EIF2B5 eIF-2B GDP-GTP exchange factor subunit epsilon in Gallus gallus

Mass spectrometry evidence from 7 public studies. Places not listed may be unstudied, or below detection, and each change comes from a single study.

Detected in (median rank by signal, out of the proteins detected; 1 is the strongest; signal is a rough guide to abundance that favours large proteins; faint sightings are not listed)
- midbrain | #1100 of 5800 (1 study)
- chondrogenic micromass culture | #1700 of 5900 (1 study)
- DT40 cells | #2000 of 5100 (2 studies, 2000 to 2100)
- brain | #2400 of 6300 (1 study)
- bursa of Fabricius (Gallus gallus with Reticuloendotheliosis virus) | #2600 of 5600 (1 study)

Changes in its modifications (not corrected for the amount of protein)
- S528 phosphorylation (A0A1D5PI21): diapause (cold storage at 16 °C for about a week) vs fresh — chicken embryos (blastoderm) — 1.5-fold higher (n=3)